# leuA, 2-isopropylmalate synthase, Pseudomonas entomophila

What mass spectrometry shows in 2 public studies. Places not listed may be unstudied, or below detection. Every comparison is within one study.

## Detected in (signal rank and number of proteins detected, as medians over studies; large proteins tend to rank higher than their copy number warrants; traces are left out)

* cultured cells [no. 300 of 3200 (1 study)]

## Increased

* P. entomophila infection (16 h) vs uninfected, in dissected guts of adult male Drosophila melanogaster: quantified only in male 16 h infected (n=5)
* P. entomophila infection (16 h) vs uninfected, in dissected guts of adult female Drosophila melanogaster: quantified only in female 16 h infected (n=5)